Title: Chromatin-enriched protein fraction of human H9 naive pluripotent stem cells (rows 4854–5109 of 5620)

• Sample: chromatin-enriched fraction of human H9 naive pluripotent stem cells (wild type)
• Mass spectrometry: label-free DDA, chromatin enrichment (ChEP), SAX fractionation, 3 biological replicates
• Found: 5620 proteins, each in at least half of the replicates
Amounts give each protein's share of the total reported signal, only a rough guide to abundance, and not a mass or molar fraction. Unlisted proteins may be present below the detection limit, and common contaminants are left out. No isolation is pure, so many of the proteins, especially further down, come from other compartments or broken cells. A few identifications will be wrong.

• FAAP100, Fanconi anemia core complex-associated protein 100	10 ppm, usual location: nucleus
• IRX2, Iroquois-class homeodomain protein IRX-2	10 ppm, usual location: nucleus
• BHMT, Betaine--homocysteine S-methyltransferase 1	10 ppm, seen in 2 of 3, usual location: cytoplasm and cytosol
• ZFAND6, AN1-type zinc finger protein 6	10 ppm, usual location: cytoplasm
• AVEN, Cell death regulator Aven	10 ppm, usual location: endomembrane system
• LRRFIP2, Leucine-rich repeat flightless-interacting protein 2	10 ppm
• FGF4, Fibroblast growth factor 4	10 ppm, usual location: secreted
• HLA-C, HLA class I histocompatibility antigen, C alpha chain	10 ppm, usual location: cell membrane and endoplasmic reticulum
• ETFB, Electron transfer flavoprotein subunit beta	10 ppm, usual location: mitochondrion
• TRAPPC1, Trafficking protein particle complex subunit 1	10 ppm, usual location: Golgi and endoplasmic reticulum
• PCED1B, PC-esterase domain-containing protein 1B	10 ppm
• PIKFYVE, 1-phosphatidylinositol 3-phosphate 5-kinase	10 ppm, usual location: endosome membrane and early endosome membrane
• MED11, Mediator of RNA polymerase II transcription subunit 11	10 ppm, usual location: nucleus
• MGAT1, Alpha-1,3-mannosyl-glycoprotein 2-beta-N-acetylglucosaminyltransferase	10 ppm, usual location: Golgi and cytoplasm
• APOBEC3F, DNA dC->dU-editing enzyme APOBEC-3F	10 ppm, usual location: cytoplasm and p-body
• MAN1C1, Mannosyl-oligosaccharide 1,2-alpha-mannosidase IC	10 ppm, usual location: Golgi
• GMPR2, GMP reductase 2	10 ppm
• BLVRA, Biliverdin reductase A	10 ppm, usual location: cytoplasm and cytosol
• CEP78, Centrosomal protein of 78 kDa	10 ppm, usual location: cytoplasm and cytoskeleton
• TAF8, Transcription initiation factor TFIID subunit 8	10 ppm, usual location: nucleus and cytoplasm
• MTO1, 5-taurinomethyluridine-[tRNA] synthase subunit MTO1, mitochondrial	10 ppm, usual location: mitochondrion
• PDF, Peptide deformylase, mitochondrial	10 ppm, seen in 2 of 3, usual location: mitochondrion
• PATJ, InaD-like protein	10 ppm, usual location: cell junction and tight junction
• MT1E, Metallothionein-1E	10 ppm
• KIAA1671, Uncharacterized protein KIAA1671	10 ppm
• PREPL, Prolyl endopeptidase-like	10 ppm, usual location: cytoplasm and cytosol
• MERTK, Tyrosine-protein kinase Mer	10 ppm, usual location: cell membrane
• CD320, CD320 antigen	10 ppm, usual location: cell membrane
• MAPK13, Mitogen-activated protein kinase 13	10 ppm
• NEDD4L, E3 ubiquitin-protein ligase NEDD4-like	10 ppm, usual location: cytoplasm and Golgi
• LDHD, Probable D-lactate dehydrogenase, mitochondrial	10 ppm, usual location: mitochondrion
• QPCTL, Glutaminyl-peptide cyclotransferase-like protein	10 ppm, usual location: Golgi
• GCNT2, N-acetyllactosaminide beta-1,6-N-acetylglucosaminyl-transferase	10 ppm, usual location: Golgi
• EFR3B, Protein EFR3 homolog B	10 ppm, usual location: cell membrane and cytoplasm
• SH3BGRL2, SH3 domain-binding glutamic acid-rich-like protein 2	10 ppm, usual location: nucleus
• NPAT, Protein NPAT	10 ppm, usual location: nucleus and cajal body
• FAM221A, Protein FAM221A	10 ppm
• SAP25, Histone deacetylase complex subunit SAP25	10 ppm
• NRG1, Pro-neuregulin-1, membrane-bound isoform	10 ppm, usual location: cell membrane and secreted
• H2BC13, Histone H2B type 1-L	10 ppm, usual location: nucleus and chromosome
• MTFR2, Mitochondrial fission regulator 2	10 ppm, usual location: mitochondrion
• MTMR2, Phosphatidylinositol-3,5-bisphosphate 3-phosphatase MTMR2	10 ppm, seen in 2 of 3, usual location: cytoplasm and early endosome membrane
• TNRC18, Trinucleotide repeat-containing gene 18 protein	10 ppm
• ACOX3, Peroxisomal acyl-coenzyme A oxidase 3	10 ppm, seen in 2 of 3, usual location: peroxisome
• RPL28, Large ribosomal subunit protein eL28	10 ppm, usual location: cytoplasm
• GNAO1, Guanine nucleotide-binding protein G(o) subunit alpha	10 ppm, usual location: cell membrane and membrane
• APLP2, Amyloid beta precursor like protein 2	9.9 ppm, usual location: cell membrane and nucleus
• ZNF668, Zinc finger protein 668	9.9 ppm, usual location: nucleus
• ABCB7, Iron-sulfur clusters transporter ABCB7, mitochondrial	9.9 ppm, seen in 2 of 3, usual location: mitochondrion
• MRPL15, Large ribosomal subunit protein uL15m	9.9 ppm, usual location: mitochondrion
• TSPYL1, Testis-specific Y-encoded-like protein 1	9.9 ppm, usual location: nucleus and nucleolus
• WIPI2, WD repeat domain phosphoinositide-interacting protein 2	9.9 ppm, usual location: preautophagosomal structure membrane
• MED26, Mediator of RNA polymerase II transcription subunit 26	9.8 ppm, usual location: nucleus
• ZNF28, Zinc finger protein 28	9.8 ppm, usual location: nucleus
• CENPB, Major centromere autoantigen B	9.8 ppm, usual location: nucleus and chromosome
• ARAF, Serine/threonine-protein kinase A-Raf	9.8 ppm
• PLOD2, Procollagen-lysine,2-oxoglutarate 5-dioxygenase 2	9.8 ppm, usual location: rough endoplasmic reticulum membrane
• MINK1, Misshapen-like kinase 1	9.8 ppm, usual location: cytoplasm and postsynaptic density
• TMEM41B, Transmembrane protein 41B	9.8 ppm, usual location: endoplasmic reticulum and endomembrane system
• CENPI, Centromere protein I	9.8 ppm, usual location: nucleus and chromosome
• PDK3, [Pyruvate dehydrogenase (acetyl-transferring)] kinase isozyme 3, mitochondrial	9.8 ppm, usual location: mitochondrion
• DENND6A, Protein DENND6A	9.8 ppm, usual location: recycling endosome and cytoplasm
• GUK1, Guanylate kinase	9.8 ppm, usual location: photoreceptor inner segment and cytoplasm
• RHOT1, Mitochondrial Rho GTPase 1	9.8 ppm, usual location: mitochondrion
• ARHGEF12, Rho guanine nucleotide exchange factor 12	9.7 ppm, usual location: cytoplasm and membrane
• Q6MZP1, cDNA FLJ10890 fis, clone NT2RP4002071	9.7 ppm
• FAM117B, Protein FAM117B	9.7 ppm
• MAP4K2, Mitogen-activated protein kinase kinase kinase kinase 2	9.7 ppm, usual location: cytoplasm and basolateral cell membrane
• TBC1D10B, TBC1 domain family member 10B	9.7 ppm, usual location: cytoplasm and cell membrane
• ZYG11B, Protein zyg-11 homolog B	9.7 ppm, usual location: cytoplasm
• IVD, Isovaleryl-CoA dehydrogenase, mitochondrial	9.7 ppm, usual location: mitochondrion
• ARRB2, Beta-arrestin-2	9.6 ppm, usual location: cytoplasm and nucleus
• REL, Proto-oncogene c-Rel	9.6 ppm, usual location: nucleus
• TP53, Cellular tumor antigen p53	9.6 ppm
• DUSP23, Dual specificity protein phosphatase 23	9.6 ppm, usual location: cytoplasm and cytosol
• ATF7, Cyclic AMP-dependent transcription factor ATF-7	9.6 ppm, usual location: nucleus and nucleoplasm
• REXO1, RNA exonuclease 1 homolog	9.6 ppm, usual location: nucleus
• CWC25, Pre-mRNA-splicing factor CWC25 homolog	9.6 ppm, usual location: nucleus
• SNAPC1, snRNA-activating protein complex subunit 1	9.6 ppm, usual location: nucleus
• MRPL45, Large ribosomal subunit protein mL45	9.6 ppm, usual location: mitochondrion
• PPIF, Peptidyl-prolyl cis-trans isomerase F, mitochondrial	9.6 ppm, usual location: mitochondrion
• RPL36A/RPL36AL, Large ribosomal subunit protein eL42	9.6 ppm, usual location: cytoplasm
• ATP1B1, Sodium/potassium-transporting ATPase subunit beta-1	9.6 ppm, usual location: cell membrane and apical cell membrane
• RPIA, Ribose-5-phosphate isomerase	9.5 ppm, seen in 2 of 3
• TIMM8B, Mitochondrial import inner membrane translocase subunit Tim8 B	9.5 ppm, usual location: mitochondrion
• CCDC90B, Coiled-coil domain-containing protein 90B, mitochondrial	9.5 ppm, usual location: mitochondrion
• NEXN, Nexilin	9.5 ppm, usual location: cytoplasm and cytoskeleton
• KAT14, Cysteine-rich protein 2-binding protein	9.5 ppm, usual location: nucleus and cytoplasm
• MMUT, Methylmalonyl-CoA mutase, mitochondrial	9.5 ppm, seen in 2 of 3, usual location: mitochondrion and cytoplasm
• LIN9, Protein lin-9 homolog	9.5 ppm, seen in 2 of 3, usual location: nucleus and nucleoplasm
• INO80, Chromatin-remodeling ATPase INO80	9.5 ppm, usual location: cytoplasm and nucleus
• CCDC61, Centrosomal protein CCDC61	9.5 ppm, usual location: cytoplasm and cytoskeleton
• TMEM87B, Transmembrane protein 87B	9.5 ppm, usual location: Golgi
• MIB1, E3 ubiquitin-protein ligase MIB1	9.4 ppm, usual location: cytoplasm and cytoskeleton
• MORC4, MORC family CW-type zinc finger protein 4	9.4 ppm, usual location: nucleus
• KIAA1586, E3 SUMO-protein ligase KIAA1586	9.4 ppm
• RAP1GAP2, Rap1 GTPase-activating protein 2	9.4 ppm, usual location: cytoplasm and perinuclear region
• PDE4DIP, Myomegalin	9.4 ppm, usual location: Golgi and cytoplasm
• MRPL40, Large ribosomal subunit protein mL40	9.4 ppm, seen in 2 of 3, usual location: mitochondrion
• LRRC1, Leucine-rich repeat-containing protein 1	9.4 ppm, usual location: cytoplasm and membrane
• CHML, Rab proteins geranylgeranyltransferase component A 2	9.4 ppm, usual location: cytoplasm and cytosol
• GRPEL2, GrpE protein homolog 2, mitochondrial	9.4 ppm, usual location: mitochondrion
• PLBD1, Phospholipase B-like 1	9.4 ppm, seen in 2 of 3, usual location: lysosome
• CINP, Cyclin-dependent kinase 2-interacting protein	9.4 ppm, seen in 2 of 3, usual location: nucleus
• NDUFA12, NADH dehydrogenase [ubiquinone] 1 alpha subcomplex subunit 12	9.4 ppm, usual location: mitochondrion
• STX12, Syntaxin-12	9.4 ppm, usual location: endosome membrane and Golgi
• AKIRIN2, Akirin-2	9.4 ppm, usual location: nucleus and cytoplasm
• SARS2, Serine--tRNA ligase, mitochondrial	9.4 ppm, usual location: mitochondrion
• SNX17, Sorting nexin-17	9.4 ppm, usual location: cytoplasm and early endosome
• BIRC2/BIRC3, Baculoviral IAP repeat-containing protein 2	9.4 ppm, seen in 2 of 3, usual location: cytoplasm and nucleus
• MAVS, Mitochondrial antiviral-signaling protein	9.4 ppm, usual location: mitochondrion and peroxisome
• CAMKK2, Calcium/calmodulin-dependent protein kinase kinase 2	9.3 ppm, usual location: nucleus and cytoplasm
• BORCS5, BLOC-1-related complex subunit 5	9.3 ppm, seen in 2 of 3, usual location: lysosome
• WDR24, GATOR2 complex protein WDR24	9.3 ppm, usual location: lysosome
• FANCB, Fanconi anemia group B protein	9.3 ppm, usual location: nucleus
• DNMBP, Dynamin-binding protein	9.3 ppm, usual location: cytoplasm and Golgi
• SH3BGRL, Adapter SH3BGRL	9.3 ppm, seen in 2 of 3, usual location: cytoplasm and cytosol
• TRIM45, Tripartite motif-containing protein 45	9.3 ppm, seen in 2 of 3
• ABCB8, Mitochondrial potassium channel ATP-binding subunit	9.3 ppm, usual location: mitochondrion
• SYNJ2, Synaptojanin-2	9.3 ppm, usual location: cytoplasm and cell membrane
• I6TRR8, SND1-BRAF fusion	9.3 ppm
• CEP76, Centrosomal protein of 76 kDa	9.3 ppm, usual location: cytoplasm and cytoskeleton
• DYRK1A, Dual specificity tyrosine-phosphorylation-regulated kinase 1A	9.2 ppm, usual location: nucleus
• TYSND1, Peroxisomal leader peptide-processing protease	9.2 ppm, usual location: peroxisome
• RAD1, Cell cycle checkpoint protein RAD1	9.2 ppm, seen in 2 of 3, usual location: nucleus
• AGRN, Agrin	9.2 ppm, usual location: secreted and extracellular space
• RNF14, E3 ubiquitin-protein ligase RNF14	9.2 ppm, seen in 2 of 3, usual location: cytoplasm and nucleus
• ASXL2, Putative Polycomb group protein ASXL2	9.2 ppm, usual location: nucleus
• TRIM60, Tripartite motif-containing protein 60	9.1 ppm
• ZBTB9, Zinc finger and BTB domain-containing protein 9	9.1 ppm, usual location: nucleus
• ANKMY2, Ankyrin repeat and MYND domain-containing protein 2	9.1 ppm, usual location: cell projection and cilium
• MTCL1, Microtubule cross-linking factor 1	9.1 ppm, usual location: lateral cell membrane and apical cell membrane
• HOOK1, Protein Hook homolog 1	9.1 ppm, usual location: cytoplasm and cytoskeleton
• CIB1, Calcium and integrin-binding protein 1	9.1 ppm, seen in 2 of 3, usual location: membrane and cell membrane
• MPP7, MAGUK p55 subfamily member 7	9 ppm, usual location: membrane and lateral cell membrane
• BCKDHB, 2-oxoisovalerate dehydrogenase subunit beta, mitochondrial	9 ppm, usual location: mitochondrion
• DNAL1, Dynein axonemal light chain 1	9 ppm, usual location: cytoplasm and cytoskeleton
• TSSC4, U5 small nuclear ribonucleoprotein TSSC4	9 ppm, usual location: nucleus and cytoplasm
• SIRT5, NAD-dependent protein deacylase sirtuin-5, mitochondrial	9 ppm, usual location: mitochondrion and cytoplasm
• ANAPC10, Anaphase-promoting complex subunit 10	9 ppm
• USP38, Ubiquitin carboxyl-terminal hydrolase 38	9 ppm, usual location: cytoplasm and nucleus
• LRSAM1, E3 ubiquitin-protein ligase LRSAM1	9 ppm, usual location: cytoplasm
• CCDC51, Mitochondrial potassium channel	9 ppm, usual location: mitochondrion
• URGCP, Up-regulator of cell proliferation	9 ppm, usual location: cytoplasm and nucleus
• FTL, Ferritin light chain	8.9 ppm, seen in 2 of 3, usual location: cytoplasmic vesicle and autophagosome
• APP, Amyloid-beta precursor protein	8.9 ppm, usual location: cell membrane and membrane
• TNKS, Poly [ADP-ribose] polymerase tankyrase-1	8.9 ppm, usual location: cytoplasm and Golgi
• TBL2, Transducin beta-like protein 2	8.9 ppm
• PALM2AKAP2, PALM2-AKAP2 fusion protein	8.9 ppm, usual location: apical cell membrane
• ACADVL, Very long-chain specific acyl-CoA dehydrogenase, mitochondrial	8.8 ppm, usual location: mitochondrion
• SNX1, Sorting nexin-1	8.8 ppm, usual location: endosome membrane and Golgi
• ELP5, Elongator complex protein 5	8.8 ppm, usual location: nucleus and cytoplasm
• PDIA5, Protein disulfide-isomerase A5	8.8 ppm, usual location: endoplasmic reticulum
• SH3RF1, E3 ubiquitin-protein ligase SH3RF1	8.8 ppm, seen in 2 of 3, usual location: cytoplasm and perinuclear region
• BCS1L, Mitochondrial chaperone BCS1	8.8 ppm, usual location: mitochondrion
• MYO1D, Unconventional myosin-Id	8.8 ppm, usual location: cytoplasm and perikaryon
• SRC, Proto-oncogene tyrosine-protein kinase Src	8.8 ppm, usual location: cell membrane and mitochondrion
• WDR20, WD repeat-containing protein 20	8.8 ppm, usual location: cytoplasm and nucleus
• TBC1D22B, TBC1 domain family member 22B	8.7 ppm
• SLC12A6, Solute carrier family 12 member 6	8.7 ppm, usual location: cell membrane and basolateral cell membrane
• MRPS24, Small ribosomal subunit protein uS3m	8.7 ppm, usual location: mitochondrion
• RRAGC/RRAGD, Ras-related GTP-binding protein C	8.7 ppm, usual location: cytoplasm and nucleus
• MARCHF5, E3 ubiquitin-protein ligase MARCHF5	8.7 ppm, usual location: mitochondrion and endoplasmic reticulum
• EI24, Etoposide-induced protein 2.4 homolog	8.7 ppm, seen in 2 of 3, usual location: nucleus and cytoplasm
• KIAA0319L, Dyslexia-associated protein KIAA0319-like protein	8.7 ppm, usual location: cytoplasmic granule membrane and Golgi
• CCP110, Centriolar coiled-coil protein of 110 kDa	8.7 ppm, usual location: cytoplasm and cytoskeleton
• AP4B1, AP-4 complex subunit beta-1	8.7 ppm, usual location: Golgi
• EPB41L4B, Band 4.1-like protein 4B	8.7 ppm, usual location: cytoplasm and cell junction
• ZNF98/ZNF492, Zinc finger protein 98	8.7 ppm, usual location: nucleus
• FBXL20, F-box/LRR-repeat protein 20	8.6 ppm, usual location: cytoplasm
• INO80B, INO80 complex subunit B	8.6 ppm, usual location: nucleus and nucleolus
• CHPF, Chondroitin sulfate synthase 2	8.6 ppm, usual location: Golgi and cytoplasm
• RFWD3, E3 ubiquitin-protein ligase RFWD3	8.6 ppm, usual location: nucleus and pml body
• BACH1, Transcription regulator protein BACH1	8.6 ppm, seen in 2 of 3, usual location: nucleus
• SLC5A6, Sodium-dependent multivitamin transporter	8.6 ppm, usual location: cell membrane and apical cell membrane
• TMED4, Transmembrane emp24 domain-containing protein 4	8.6 ppm, usual location: endoplasmic reticulum
• FBXO28, F-box only protein 28	8.6 ppm, usual location: chromosome and centromere
• LMF2, Lipase maturation factor 2	8.6 ppm, usual location: endoplasmic reticulum
• TDRD3, Tudor domain-containing protein 3	8.6 ppm, usual location: cytoplasm and nucleus
• COMMD7, COMM domain-containing protein 7	8.5 ppm, usual location: cytoplasmic vesicle
• ZNF691, Zinc finger protein 691	8.5 ppm, usual location: nucleus
• EAF1, ELL-associated factor 1	8.5 ppm, seen in 2 of 3, usual location: nucleus and cajal body
• CNOT4, CCR4-NOT transcription complex subunit 4	8.5 ppm, usual location: cytoplasm and nucleus
• ZRSR2/ZRSR2P1, U2 small nuclear ribonucleoprotein auxiliary factor 35 kDa subunit-related protein 2	8.5 ppm, usual location: nucleus
• SNRNP48, U11/U12 small nuclear ribonucleoprotein 48 kDa protein	8.5 ppm, usual location: nucleus
• MED13, Mediator of RNA polymerase II transcription subunit 13	8.5 ppm, usual location: nucleus
• MDM2, E3 ubiquitin-protein ligase Mdm2	8.5 ppm, usual location: nucleus and nucleoplasm
• MAFG, Transcription factor MafG	8.5 ppm, usual location: nucleus
• TBC1D22A, TBC1 domain family member 22A	8.5 ppm
• MTIF2, Translation initiation factor IF-2, mitochondrial	8.5 ppm, usual location: mitochondrion
• REPIN1, DNA-binding protein REPIN1	8.5 ppm, usual location: nucleus and cytoplasm
• BDH2, Dehydrogenase/reductase SDR family member 6	8.4 ppm, usual location: cytoplasm
• MLKL, Mixed lineage kinase domain-like protein	8.4 ppm, usual location: cytoplasm and cell membrane
• UXS1, UDP-glucuronic acid decarboxylase 1	8.4 ppm, seen in 2 of 3, usual location: Golgi
• WDR73, Integrator complex assembly factor WDR73	8.4 ppm, usual location: cytoplasm and cytoskeleton
• CHCHD4, Mitochondrial intermembrane space import and assembly protein 40	8.4 ppm, usual location: mitochondrion
• ITGB3BP, Centromere protein R	8.4 ppm, seen in 2 of 3, usual location: nucleus and chromosome
• POLI, DNA polymerase iota	8.4 ppm, seen in 2 of 3, usual location: nucleus
• NRM, Nurim	8.4 ppm, usual location: nucleus
• RILPL1/RILPL2, RILP-like protein 1	8.4 ppm, seen in 2 of 3, usual location: cytoplasm and cytosol
• FERRY3, Ferry endosomal RAB5 effector complex subunit 3	8.4 ppm, seen in 2 of 3, usual location: cytoplasm and early endosome
• MROH1, Maestro heat-like repeat-containing protein family member 1	8.4 ppm, usual location: lysosome
• CCDC9, Coiled-coil domain-containing protein 9	8.4 ppm
• ACY1, Aminoacylase-1	8.4 ppm, usual location: cytoplasm
• ZMAT5, Zinc finger matrin-type protein 5	8.3 ppm, seen in 2 of 3, usual location: nucleus
• ELF1, ETS-related transcription factor Elf-1	8.3 ppm, usual location: nucleus
• STAT2, Signal transducer and activator of transcription 2	8.3 ppm, usual location: cytoplasm and nucleus
• LRRC8A, Volume-regulated anion channel subunit LRRC8A	8.3 ppm, usual location: cell membrane and lysosome
• ZNF48, Zinc finger protein 48	8.3 ppm, usual location: nucleus
• SLF1, SMC5-SMC6 complex localization factor protein 1	8.3 ppm, usual location: nucleus and cytoplasm
• FUBP1, Far upstream element-binding protein 1	8.3 ppm, usual location: nucleus
• GOLIM4, Golgi integral membrane protein 4	8.3 ppm, usual location: Golgi and endosome membrane
• PTPN9, Tyrosine-protein phosphatase non-receptor type 9	8.3 ppm, usual location: cytoplasm
• CASP8AP2, CASP8-associated protein 2	8.3 ppm, usual location: cytoplasm and nucleus
• Q96GD7, CSDA protein	8.3 ppm
• RAF1, RAF proto-oncogene serine/threonine-protein kinase	8.3 ppm, usual location: cytoplasm and cell membrane
• ZNF740, Zinc finger protein 740	8.3 ppm, seen in 2 of 3, usual location: nucleus
• TRNAU1AP, tRNA selenocysteine 1-associated protein 1	8.3 ppm, usual location: nucleus and cytoplasm
• MTMR10, Myotubularin-related protein 10	8.3 ppm
• STX4, Syntaxin-4	8.2 ppm, usual location: cell membrane and cell projection
• PRKX/PRKY, cAMP-dependent protein kinase catalytic subunit PRKX	8.2 ppm, usual location: cytoplasm and nucleus
• MTMR3, Phosphatidylinositol-3,5-bisphosphate 3-phosphatase MTMR3	8.2 ppm, usual location: cytoplasm and cytosol
• CCDC71, Coiled-coil domain-containing protein 71	8.2 ppm
• KCTD15, BTB/POZ domain-containing protein KCTD15	8.2 ppm, usual location: nucleus
• CDC34, Ubiquitin-conjugating enzyme E2 R1	8.2 ppm, usual location: cytoplasm and nucleus
• H7C1Q1, Cytosolic arginine sensor for mTORC1 subunit 1	8.2 ppm
• ACTR3B, Actin-related protein 3B	8.2 ppm, seen in 2 of 3, usual location: cytoplasm and cytoskeleton
• CEP135, Centrosomal protein of 135 kDa	8.2 ppm, usual location: cytoplasm and cytoskeleton
• NEK7, Serine/threonine-protein kinase Nek7	8.2 ppm, usual location: nucleus and cytoplasm
• GNB1L, Guanine nucleotide-binding protein subunit beta-like protein 1	8.2 ppm, usual location: cytoplasm and nucleus
• TUBGCP6, Gamma-tubulin complex component 6	8.2 ppm, usual location: cytoplasm and cytoskeleton
• MAML1, Mastermind-like protein 1	8.2 ppm, usual location: nucleus
• PPIC, Peptidyl-prolyl cis-trans isomerase C	8.1 ppm, usual location: cytoplasm
• YPEL5, Protein yippee-like 5	8.1 ppm, seen in 2 of 3, usual location: nucleus and cytoplasm
• GGPS1, Geranylgeranyl pyrophosphate synthase	8.1 ppm, usual location: cytoplasm and perinuclear region
• CRY2, Cryptochrome-2	8.1 ppm, seen in 2 of 3, usual location: cytoplasm and nucleus
• ACBD6, Acyl-CoA-binding domain-containing protein 6	8.1 ppm, usual location: cytoplasm and nucleus
• PTDSS1, Phosphatidylserine synthase 1	8.1 ppm, seen in 2 of 3, usual location: endoplasmic reticulum
• NSD3, Histone-lysine N-methyltransferase NSD3	8.1 ppm, usual location: nucleus and chromosome
• NXT1, NTF2-related export protein 1	8.1 ppm, seen in 2 of 3, usual location: nucleus and cytoplasm
• RELL1, RELT-like protein 1	8.1 ppm, seen in 2 of 3, usual location: cell membrane
• SAP30L, Histone deacetylase complex subunit SAP30L	8.1 ppm, usual location: nucleus and nucleolus
• TMEM192, Transmembrane protein 192	8.1 ppm, seen in 2 of 3, usual location: lysosome and late endosome
• ZNF845, Zinc finger protein 845	8.1 ppm, usual location: nucleus
• GRAMD1A, Protein Aster-A	8.1 ppm, usual location: endoplasmic reticulum and cell membrane
• GPALPP1, GPALPP motifs-containing protein 1	8.1 ppm
• MIER2, Mesoderm induction early response protein 2	8.1 ppm, usual location: nucleus
• PRKAB1, 5'-AMP-activated protein kinase subunit beta-1	8.1 ppm, seen in 2 of 3
• CDK5RAP1, Mitochondrial tRNA methylthiotransferase CDK5RAP1	8 ppm, seen in 2 of 3, usual location: mitochondrion
• ZNF148, Zinc finger protein 148	8 ppm, usual location: nucleus
• INO80D, INO80 complex subunit D	8 ppm, seen in 2 of 3, usual location: nucleus
• ARL6IP6, ADP-ribosylation factor-like protein 6-interacting protein 6	8 ppm, usual location: nucleus
• MTBP, Mdm2-binding protein	8 ppm
• USP46, Ubiquitin carboxyl-terminal hydrolase 46	8 ppm, usual location: cytoplasm
• ZNF680, Zinc finger protein 680	8 ppm, usual location: nucleus
• TSR3, 18S rRNA aminocarboxypropyltransferase	7.9 ppm, usual location: cytoplasm